# NCU02966 – Pre-mRNA-splicing factor PRP46 in Neurospora crassa [Q1K953]

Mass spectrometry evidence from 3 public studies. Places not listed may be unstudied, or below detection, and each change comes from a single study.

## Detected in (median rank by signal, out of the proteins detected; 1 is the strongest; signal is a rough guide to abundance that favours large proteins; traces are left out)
* conidia	rank 1200 of 3600 (1 study)
* mycelium	rank 1700 of 3600 (1 study)
* cultured cells	rank 1700 of 3200 (2 studies, 1400 to 2100)